== Tph2 (Tryptophan 5-hydroxylase 2), Rattus norvegicus [Q8CGU9] ==

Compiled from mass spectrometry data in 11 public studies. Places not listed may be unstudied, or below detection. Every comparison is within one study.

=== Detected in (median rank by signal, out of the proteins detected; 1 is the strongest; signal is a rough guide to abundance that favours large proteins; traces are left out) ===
  lateral septum — #1200 of 3800 (1 study)
  frontal cortex — #2300 of 6700 (1 study)
  PC12 cells — #1900 of 3600 (1 study)
  spinal cord — #2700 of 6200 (3 studies, 1700 to 3000)
  hippocampus — #3300 of 8000 (3 studies, 1700 to 5000)
  neurointermediate lobe of pituitary — #3500 of 7400 (2 studies, 2200 to 4800)